CHLRE_07g325762v5, ATPase AAA-type core domain-containing protein in Chlamydomonas reinhardtii

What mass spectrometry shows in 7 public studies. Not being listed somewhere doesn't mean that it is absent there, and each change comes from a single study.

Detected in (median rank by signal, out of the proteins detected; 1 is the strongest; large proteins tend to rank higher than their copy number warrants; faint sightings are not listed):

• cultured cells — #1800 of 5300 (5 studies, 1600 to 4400)

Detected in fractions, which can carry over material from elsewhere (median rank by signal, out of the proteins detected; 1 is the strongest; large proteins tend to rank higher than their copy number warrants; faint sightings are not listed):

• cilia — #200 of 1100 (1 study)
• cultured cells, cilia — #180 of 820 (1 study)